**Gallus gallus aldehyde dehydrogenase, mitochondrial (NP_001376401.1)**

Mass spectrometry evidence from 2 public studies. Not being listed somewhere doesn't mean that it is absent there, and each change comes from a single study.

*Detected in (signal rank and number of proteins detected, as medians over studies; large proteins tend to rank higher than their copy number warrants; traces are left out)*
  DF-1 cells (Gallus gallus with Infectious bursal disease virus) — #620 of 2900 (1 study)
  DF-1 cells — #630 of 2800 (1 study)
  upper beak epithelium — #640 of 1500 (1 study)
  egg tooth — #680 of 1400 (1 study)